**Fmr1 knockout versus wild-type mouse cerebellum: protein changes by data-independent acquisition**

Fmr1 encodes FMRP, an RNA-binding protein that binds many neuronal mRNAs and represses their translation, notably at synapses. Loss of FMRP causes fragile X syndrome, the most common inherited cause of intellectual disability and a leading single-gene cause of autism. Here cerebella from Fmr1 knockout and wild-type mice were compared by label-free data-independent acquisition mass spectrometry, with each sample pooling three animals.

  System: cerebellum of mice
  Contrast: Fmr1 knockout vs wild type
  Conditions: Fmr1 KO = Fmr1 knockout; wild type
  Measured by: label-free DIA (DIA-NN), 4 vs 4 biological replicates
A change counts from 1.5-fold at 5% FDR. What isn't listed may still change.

Of 6878 proteins compared, none was higher and 1 lower in “Fmr1 KO” than in “wild type”.

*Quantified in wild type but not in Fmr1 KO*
gene name,description,replicates detected
Fmr1,Fragile X messenger ribonucleoprotein 1,4/4

FMRP was quantified in every wild-type sample and was not detected in any knockout sample, confirming loss of the protein.